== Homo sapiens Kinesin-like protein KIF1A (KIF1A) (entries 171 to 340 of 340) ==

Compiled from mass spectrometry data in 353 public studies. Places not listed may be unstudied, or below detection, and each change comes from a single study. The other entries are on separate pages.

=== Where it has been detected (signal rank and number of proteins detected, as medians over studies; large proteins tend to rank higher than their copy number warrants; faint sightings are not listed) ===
2-cell embryo [#3500 of 6100 (1 study)]
MCF10A cells [#4300 of 8400 (2 studies, 3400 to 5100)]
induced hepatocytes [#3700 of 5900 (1 study)]
aortic smooth muscle cells [#3500 of 5300 (1 study)]
HT-29 cells [#4600 of 9100 (3 studies, 1400 to 6300)]
Huh7 cells [#4800 of 9800 (3 studies, 3800 to 7200)]
SW1990 cells [#4100 of 7000 (1 study)]
SEM cells [#4500 of 8100 (1 study)]
LS180 cells [#5300 of 11000 (1 study)]
exocrine pancreas parenchyma [#3900 of 5900 (1 study)]
Jurkat cells [#4900 of 8800 (2 studies, 4300 to 5500)]
lymphoma cell lines [#5100 of 9100 (1 study)]
adrenal gland [#4300 of 6300 (1 study)]
Huh7 cells (Homo sapiens with Severe acute respiratory syndrome coronavirus 2) [#4800 of 7600 (1 study)]
SW1463 cells [#5100 of 8600 (1 study)]
MFM223 and MDA-MB-231 cells [#4800 of 6900 (1 study)]
SW620 cells [#5200 of 7900 (1 study)]
U2OS cells [#5500 of 8700 (2 studies, 5100 to 5900)]
MCF7 and T47D cells [#5100 of 7400 (1 study)]
trophectoderm-like cells [#5600 of 8600 (1 study)]
1321N1 cells [#7100 of 11000 (1 study)]
SK-MEL-28 cells [#7300 of 11000 (1 study)]

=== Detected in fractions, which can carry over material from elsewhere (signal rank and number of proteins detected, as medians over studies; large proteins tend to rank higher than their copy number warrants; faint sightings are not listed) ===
angular gyrus, sarkosyl-insoluble fraction [#280 of 7500 (1 study)]
HEK293T cells, lysosomes [#270 of 2700 (1 study)]
MCF-12F cells, mitochondria [#250 of 2100 (1 study)]
cerebral cortex, synaptoneurosomes [#460 of 5400 (1 study)]
brain white matter, myelin [#440 of 4600 (1 study)]
HEK293F cells, cytoplasm [#520 of 5700 (1 study)]
spinal cord, synaptoneurosomes [#560 of 5500 (1 study)]
iPSC-derived cortical neurons, insoluble fraction [#490 of 3200 (1 study)]
brain, sarkosyl-insoluble fraction [#640 of 2500 (1 study)]
MDA-MB-231 cells, mitochondria [#600 of 2100 (1 study)]
angular gyrus, Sarkosyl-soluble fraction [#860 of 4000 (1 study)]
HEK293 cells, cytosol [#880 of 3500 (1 study)]
HBEC34-KT cells, culture medium [#1100 of 5000 (1 study)]
HEK293F cells, nucleus [#1200 of 5100 (1 study)]

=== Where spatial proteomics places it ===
cytosol [U2OS cells]

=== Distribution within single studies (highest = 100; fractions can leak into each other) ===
HCC1187 cells 100, LCC2 cells 41, MCF7 cells 32, BT-549 cells 18, down to SK-BR-3 cells 14
HCC1143 cells 100, MCF7 cells 27, HCC38 cells 24, MDA-MB-157 cells 22, down to T47D cells 10
SUM185PE cells 100, HCC1599 cells 57, HCC1937 cells 21, BT-549 cells 20, down to MDA-MB-453 cells 19
induced pluripotent stem cells 100, embryoid bodies 70, foreskin fibroblasts 25
induced pluripotent stem cells 100, HT-29 cells 31, RKO cells 28
embryonic stem cells 100, embryoid bodies 71, foreskin fibroblasts 53
embryonic stem cells 100, embryoid bodies 51, foreskin fibroblasts 48
COR-L24 cells 100, TT cells 86, KYSE-270 cells 32, SU.86.86 cells 2
HEK293T cells 100, CAL-33 cells 76, SK-N-AS cells 44, Jurkat cells 28
HEK293T cells 100, U2OS cells 26, RPE1 cells 25, HCT116 cells 23
PANC-1 cells 100, MIA PaCa-2 cells 68, AsPC-1 cells 48, SW1990 cells 10, down to Panc 10.05 cells 6
CaOV3 cells 100, KURAMOCHI cells 43, OVSAHO cells 28, A2780 cells 27, down to IGROV1 cells 20
MCF-12F cells mitochondria 100, T47D cells mitochondria 31, MDA-MB-231 cells mitochondria 30

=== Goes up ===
human 22Rv1 prostate cancer cells vs human RWPE-1 benign prostate epithelial cells | 22Rv1 prostate cancer cells vs benign RWPE-1 cells, both in MEM | 1.7-fold (n=3)
human Calu-3 cells | SARS-CoV-2 infection (24 h) vs mock | 1.4-fold (n=3)
cultured human cells (FamC set) | Torin plus ATR inhibitor vs Torin alone | 1.4-fold (n=4)
human EW-7 Ewing sarcoma cells with doxycycline-inducible EWSR1-FLI1 shRNA | doxycycline-induced EWSR1-FLI1 knockdown vs untreated | 1.5-fold (n=3)
laser-microdissected epithelial cells from human fallopian tube lesions and high-grade serous carcinoma | invasive carcinoma vs FOXJ1-negative epithelium | 2.1-fold (n=6)
human Hap1 cells | chloroquine vs untreated | 1.4-fold (n=2)
mitochondria isolated from human HEK293 cells | MG132 vs untreated, in wild type | 1.6-fold (n=3)
human HEK293T cells | DMAC1 knockout vs wild type | 1.5-fold (n=3)
human HEK293T cells | NDUFA8 knockout vs wild type | 1.6-fold (n=3)
human HEK293T cells | TIMMDC1 knockout vs wild type | 1.6-fold (n=3)
human HEK293T cells | ATP5PD knockout vs wild type | 1.8-fold (n=3)
human HEK293T cells | MG132 vs DMSO in complete medium | 2-fold (n=4)
human HEK293T cells | MG132 vs DMSO in cysteine-free medium | 1.9-fold (n=4)
CD34-positive hematopoietic stem cells from mobilized peripheral blood of healthy donors, expanded in vitro | 14 days on 3D PDMS scaffolds vs day 0 | 2.1-fold (n=4)
hepatic progenitor cells (day 9 of differentiation) derived from human embryonic stem cells | HNF4A DNA-binding domain deletion vs wild type, at day 9 | 11-fold (n=4)
hepatic progenitor cells (day 9 of differentiation) derived from human embryonic stem cells | HNF4A SUMO consensus motif mutant (K365R, D367A) vs wild type, at day 9 | 4.5-fold (n=4)
immature hepatocytes (day 16 of differentiation) derived from human embryonic stem cells | HNF4A DNA-binding domain deletion vs wild type, at day 16 | 2.8-fold (n=4)
human iPSC-derived cells carrying doxycycline-inducible NGN2, cultured feeder-free | day 7 of neuronal induction vs undifferentiated iPSCs | 2.4-fold (n=3)
human iPSC-derived cells carrying doxycycline-inducible NGN2, cultured feeder-free | day 14 of neuronal induction vs undifferentiated iPSCs | 2.6-fold (n=3)
human induced pluripotent stem cells 201B7 vs human dermal fibroblasts HDF1388 in culture | iPSC 201B7 vs parental dermal fibroblasts | 12-fold (n=3)
human NGN3-inducible iPSC-derived neurons (NGN3m line) differentiated in culture | day 5 vs day 3 of doxycycline-induced NGN3 differentiation | 1.6-fold (n=3)
early-stage non-small cell lung cancer tumours | large cell neuroendocrine carcinoma vs adenocarcinoma | 4.4-fold (n=10)
human MCF7 breast cancer cells | long-term estrogen-deprived (LTED) cells in their own estrogen-free medium vs parental cells in normal medium | 12-fold (n=3)
human MCF7 breast cancer cells | tamoxifen-resistant (TAMR) cells with 4-hydroxytamoxifen vs parental cells in normal medium | 2-fold (n=3)
human MCF7 breast cancer cells | long-term estrogen deprivation vs parental regular medium | 2.1-fold (n=3)
human MO3.13 oligodendroglial cell line | PMA vs untreated | 1.5-fold (n=3)
human OMM2.5 uveal melanoma cells expressing Cas9 with a doxycycline-inducible CDS2 sgRNA | doxycycline-induced CDS2 knockout vs DMSO vehicle | 1.8-fold (n=3)
human pancreatic ductal adenocarcinoma cells | JWJ-01-306 (5 days) vs DMSO | 2-fold (n=3)
human pancreatic ductal adenocarcinoma cells | sotorasib plus JWJ-01-306 vs sotorasib alone (5 days) | 1.7-fold (n=3)
human ReNcell neural stem cells differentiated into neurons | day 3 vs day 0 of neuronal induction, 2D culture | 1.6-fold (n=2)
human ReNcell neural stem cells differentiated into neurons | day 8 vs day 0 of neuronal induction, 2D culture | 2.5-fold (n=2)
human ReNcell neural stem cells differentiated into neurons | day 18 vs day 0 of neuronal induction, 2D culture | 3.3-fold (n=2)
human ReNcell neural stem cells differentiated into neurons | day 3 vs day 0 of neuronal induction, 3D culture | 1.4-fold (n=2); this study has 2 more such comparisons
human SH-SY5Y neuroblastoma cells | differentiated vs undifferentiated, wild type | 7.9-fold (n=3)
human U251 glioblastoma cells under continuous temozolomide treatment | temozolomide for 6 days vs untreated | 2.1-fold (n=5)
tissue-engineered human veins | reconditioning with whole blood vs decellularized | 1.9-fold (n=15)

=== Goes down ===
brain tissue from human donors | c9+FTLD-TDP vs healthy control | 2.4-fold (n=10)
brain organoids derived from human induced pluripotent stem cells | prototypic OROV BeAn infection vs mock | 2.3-fold (n=3)
brain organoids derived from human induced pluripotent stem cells | novel reassortant OROV infection vs mock | 2.5-fold (n=3)
human cerebral organoids derived from stem cells | day 25 vs day 0 of differentiation | 1.3-fold (n=4)
human neocortex-derived neuroepithelial stem cell cultures | 60 days of differentiation vs undifferentiated stem cells | 2.3-fold (n=3)
human neocortex-derived neuroepithelial stem cell cultures | 120 days of differentiation vs undifferentiated stem cells | 2.3-fold (n=2)
embryoid bodies differentiated from human hi12 iPSCs vs human hi12 induced pluripotent stem cells | embryoid bodies vs iPSCs | 1.5-fold (n=3)
embryoid bodies differentiated from human H9 embryonic stem cells vs human H9 embryonic stem cells | embryoid body differentiation vs undifferentiated stem cells | 1.4-fold (n=3)
embryoid bodies differentiated from human HS980 embryonic stem cells vs human HS980 embryonic stem cells | embryoid body differentiation vs undifferentiated stem cells | 2-fold (n=3)
frontal cortex tissue homogenates from human donors | Alzheimer's disease (Braak 4-6) vs non-demented controls (Braak 0-3) | 1.7-fold (n=30)
frontal cortex tissue homogenates from human donors | cerebral amyloid angiopathy vs non-demented controls (Braak 0-3) | 2.1-fold (n=5)
human HEK293T cells | miR-34a vs negative control siRNA | 1.3-fold (n=5)
induced hepatocytes differentiated from human iPSCs in culture vs human induced pluripotent stem cells | induced hepatocytes vs iPSCs, both control | 2.1-fold (n=5)
H9 human embryonic stem cells differentiating into induced neurons by NGN2 induction | day 4 vs day 0 of neuronal differentiation | 2.4-fold (n=2)
H9 human embryonic stem cells differentiating into induced neurons by NGN2 induction | day 6 vs day 0 of neuronal differentiation | 1.8-fold (n=2)
H9 human embryonic stem cells differentiating into induced neurons by NGN2 induction | day 8 vs day 0 of neuronal differentiation | 1.4-fold (n=2)
human iPSC-derived cardiomyocytes | day 60 vs day 5 of maturation, wild type | 14-fold (n=3)
human induced pluripotent stem cells differentiated into keratinocytes in culture | day 17 of differentiation vs day 0 | 2.7-fold (n=5)
human KOLF2.1J iPSCs differentiated into neurons in culture | day 3 of neuronal differentiation vs undifferentiated iPSCs | 1.9-fold (n=5)
human iPSC-derived (KOLF2.1J) neurons differentiated for 21 days | HSV-1 (MOI 0.1, 5 days) vs mock infection | 2.6-fold (n=3)
human iPSC-derived (KOLF2.1J) neurons differentiated for 21 days | HSV-1 (MOI 1, 5 days) vs mock infection | 2.9-fold (n=3)
human iPSC-derived (KOLF2.1J) neurons differentiated for 21 days | HSV-1 (MOI 5, 5 days) vs mock infection | 2.6-fold (n=3)
human Ff-I01 iPSCs differentiated into hepatocyte-like cells in 2D culture | day 7 of differentiation vs day 0 iPSCs | 2-fold (n=3)
human Ff-I01 iPSCs differentiated into hepatocyte-like cells in 2D culture | day 9 of differentiation vs day 0 iPSCs | 2-fold (n=3)
human Ff-I01 iPSCs differentiated into hepatocyte-like cells in 2D culture | day 11 of differentiation vs day 0 iPSCs | 3.1-fold (n=3)
human Ff-I01 iPSCs differentiated into hepatocyte-like cells in 2D culture | day 13 of differentiation vs day 0 iPSCs | 3.7-fold (n=3); this study has 2 more such comparisons
membrane proteins from human lung adenocarcinoma cell lines | CL1-5 cell line vs CL1-0 cell line | quantified only in CL1-0 (n=3)
3D neural stem cell spheroids derived from human SBAD2 iPSCs by neural induction vs human SBAD2 induced pluripotent stem cells | day 21 neural stem cells vs day 0 iPSCs | 2.1-fold (n=5)
pancreatic cells differentiated in vitro from human embryonic stem cell line HUES8 | day 59 duct-like organoids vs day 13 pancreatic progenitors | 1.9-fold (n=3)
human SH-SY5Y neuroblastoma cells | retinoic acid (7 days) vs vehicle | 1.8-fold (n=3)
human SH-SY5Y neuroblastoma cells | heterozygous USP7 knockout vs wild type, differentiated | 1.7-fold (n=3)
human SH-SY5Y neuroblastoma cells | retinoic acid in 10% FBS for 6 days vs undifferentiated | 1.6-fold (n=3)
human pluripotent stem cells differentiating into cerebral organoids | 4 days vs 0 min of differentiation | 1.4-fold (n=4)
patient-derived SU-DIPGXIII diffuse midline glioma cells | FB23-2 (8 µM, 24 h) vs DMSO | 3.4-fold (n=3)
human SW620 colorectal adenocarcinoma cells vs human SW480 colorectal adenocarcinoma cells | SW620 vs SW480 cells | 2.2-fold (n=3)
human UM-Chor1 chordoma cells expressing Cas9 | TBXT-inhibiting DARPin D4 vs control DARPin E3_5, both with IGFBP3 knockout | 2.3-fold (n=3)

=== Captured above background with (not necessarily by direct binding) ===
anti-FLAG pull-downs from human 293FT cells | FLAG-SPSB1 pull-down vs empty vector pull-down | quantified only in SPSB1 bait (n=4)
anti-FLAG pull-downs from human 293GP cells | FLAG-RSK3 pull-down vs empty FLAG vector pull-down | quantified only in FLAG-RSK3 (n=3)
anti-V5 pull-downs from human HAP1 cells | GSE1-V5 pull-down vs untagged control pull-down, both etoposide-treated | 2-fold (n=3)
anti-Strep pull-downs from human HEK293 Flp-In T-REx cells inducibly expressing SH-tagged bait | SH-SZT2 pull-down (starved) vs SH-GFP pull-down | 31-fold (n=6)
streptavidin pull-downs of biotinylated proteins from human Flp-In T-REx 293 cells expressing TurboID fusions | TurboID-TMEM192 vs cytosolic TurboID-NES, both after starvation and replenishment | 65-fold (n=3)
pull-downs from the cytoplasmic fraction of DSP-crosslinked human HEK293-F cells | anti-CCT3 IP vs mock IgG IP, cytoplasmic fraction | quantified only in cytoplasm CCT3 (n=4)
pull-downs from the nuclear fraction of DSP-crosslinked human HEK293-F cells | anti-CCT3 IP vs mock IgG IP, nuclear fraction | quantified only in nucleus CCT3 (n=4)
antibody-guided proximity-labeling pull-downs from human HEK293T cells | anti-SSBP1 antibody vs control IgG | 4.9-fold (n=3)
streptavidin pull-downs of APEX2-biotinylated proteins from human HEK293T cells | lysosomal APEX2 (LAMP1) vs cytosolic APEX2 (NES) | 4.3-fold (n=3)
Af1521 macrodomain pull-downs from human HEK293T cells expressing YFP-PARP14 vs empty control-bead pull-downs from human HEK293T cells expressing YFP-PARP14 | Af1521 beads vs empty beads, with wild-type PARP14 expressed | 2.5-fold (n=5, technical repeats)
Af1521 macrodomain pull-downs from human HEK293T cells expressing YFP-PARP14 vs empty control-bead pull-downs from human HEK293T cells expressing YFP-PARP14 | Af1521 beads vs empty beads, with macrodomain 1 mutant PARP14 expressed | 5.3-fold (n=5, technical repeats)
streptavidin pull-downs from human SH-SY5Y cells stably expressing myc-APEX2-CCNF | APEX2-CCNF biotinylation with biotin-phenol vs without biotin-phenol | quantified only in with biotin-phenol (n=3)

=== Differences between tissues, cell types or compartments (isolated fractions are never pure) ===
cortical brain tissue of healthy adult humans | isolated cerebral vessels vs bulk cortical tissue | 5.2-fold lower (n=4)
Homo sapiens | fibroblasts vs iPSCs | 3.9-fold lower (n=3)
Homo sapiens | foreskin fibroblasts vs H9 embryonic stem cells | 1.9-fold lower (n=3)
Homo sapiens | foreskin fibroblasts vs HS980 embryonic stem cells | 2-fold lower (n=3)
Homo sapiens HEK293F cells | nuclear fraction vs cytoplasmic fraction | 2.3-fold lower (n=4)
human HEK293T cells expressing cleavable epitope-tagged REEP5 | microsomes vs cell lysate | 1.4-fold lower (n=3)
Homo sapiens | HT-29 cells vs iPSCs | 3.2-fold lower (n=3)
Homo sapiens | hiPS cells vs HEK293 cells, both carrying inducible KRAB-dCas9 | 11-fold higher (n=3)
Homo sapiens iPSC-derived cortical neurons | neurites vs somata, wild-type ZNF804A | 1.9-fold higher (n=5)
Homo sapiens | KURAMOCHI vs OVSAHO cells | 1.6-fold higher (n=6)
Homo sapiens | KURAMOCHI vs NIHOVCAR3 cells | 1.7-fold higher (n=6)
Homo sapiens | KURAMOCHI vs CAOV3 cells | 2.1-fold lower (n=6)
human neural stem cells | nucleus vs cytosol | 2.1-fold lower (n=4)
Homo sapiens | islets vs exocrine tissue, non-pregnant | 1.7-fold higher (n=6)
Homo sapiens | RKO cells vs iPSCs | 3.6-fold lower (n=3)

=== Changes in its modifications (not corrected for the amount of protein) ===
S1094 phosphorylation (Q12756): human MIA PaCa-2 pancreatic cancer cells | MRTX1257 (24 h) vs DMSO | 1.7-fold lower (n=4)
S1094 phosphorylation (Q12756): human pluripotent stem cells differentiating into cerebral organoids | 4 days vs 0 min of differentiation | 1.7-fold lower (n=4)
S1094 phosphorylation (Q12756): human pluripotent stem cells differentiating into cerebral organoids | 8 days vs 0 min of differentiation | 1.5-fold lower (n=4)
S1094 phosphorylation (Q12756): human SW-480 colorectal adenocarcinoma cells | LB-100 (4 µM, 12 h) vs untreated | 2-fold higher (n=4)
S1312 phosphorylation (Q12756): human pluripotent stem cells differentiating into cerebral organoids | 4 days vs 0 min of differentiation | 2-fold lower (n=4)
S1312 phosphorylation (Q12756): human pluripotent stem cells differentiating into cerebral organoids | 8 days vs 0 min of differentiation | 1.7-fold lower (n=4)
S1337 phosphorylation (Q12756): human MCF7 breast cancer cells | long-term estrogen-deprived (LTED) vs parental, both serum-starved and unstimulated | 45-fold higher (n=3)
S1337 phosphorylation (Q12756): human MCF7 breast cancer cells | long-term estrogen-deprived (LTED) cells in their own estrogen-free medium vs parental cells in normal medium | 11-fold higher (n=3)
S1370 phosphorylation (Q12756): human ML-1 cells | 10% serum (10 min) vs untreated | 34-fold lower (n=4)
S1413 phosphorylation (Q12756): human BT-474 cells | 10% serum (10 min) vs untreated | 3.9-fold higher (n=4)
S1528 phosphorylation (Q12756): human pluripotent stem cells differentiating into cerebral organoids | 4 days vs 0 min of differentiation | 1.9-fold lower (n=4)
S1528 phosphorylation (Q12756): human pluripotent stem cells differentiating into cerebral organoids | 8 days vs 0 min of differentiation | 1.7-fold lower (n=4)
S1532 phosphorylation (Q12756): human pluripotent stem cells differentiating into cerebral organoids | 4 days vs 0 min of differentiation | 1.6-fold lower (n=4)
S1532 phosphorylation (Q12756): human pluripotent stem cells differentiating into cerebral organoids | 8 days vs 0 min of differentiation | 1.6-fold lower (n=4)
S416 phosphorylation (Q12756): human SW-480 colorectal adenocarcinoma cells | LB-100 (4 µM, 12 h) vs untreated | 2.7-fold higher (n=4)
S419 phosphorylation (Q12756): human SH-SY5Y neuroblastoma cells, serum-starved for 4 h | insulin (10 nM, 15 min) vs unstimulated | 2-fold lower (n=5)
S419 phosphorylation (Q12756): human SW-480 colorectal adenocarcinoma cells | LB-100 (4 µM, 12 h) vs untreated | quantified only in LB-100 (n=4)
S932 phosphorylation (Q12756): human BT-474 cells | 10% serum (10 min) vs untreated | 2.5-fold higher (n=4)
S937 phosphorylation (Q12756): human iPSC-derived alveolar epithelial type 2 cells carrying doxycycline-inducible KRAS G12D | doxycycline-induced KRAS G12D vs vehicle | 1.5-fold higher (n=4)
S937 phosphorylation (Q12756): human pluripotent stem cells differentiating into cerebral organoids | 4 days vs 0 min of differentiation | 2-fold lower (n=4)
S937 phosphorylation (Q12756): human pluripotent stem cells differentiating into cerebral organoids | 8 days vs 0 min of differentiation | 1.8-fold lower (n=4)